Title: receptor protein-tyrosine kinase (Ddr2) in Cricetulus griseus

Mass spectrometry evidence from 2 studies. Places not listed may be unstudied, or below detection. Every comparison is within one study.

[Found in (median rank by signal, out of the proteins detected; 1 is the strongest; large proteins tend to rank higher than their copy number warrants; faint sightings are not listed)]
- CHO-K1GS cells  no. 2200 of 4700 (1 study)
- CHO-K1 cells  no. 2700 of 5000 (2 studies, 2500 to 2900)

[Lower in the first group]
- stationary phase (168 h) vs exponential growth phase (96 h) [non-antibody-producing CHO-K1GS cells grown in shake-flask culture]: 1.9× (n=4)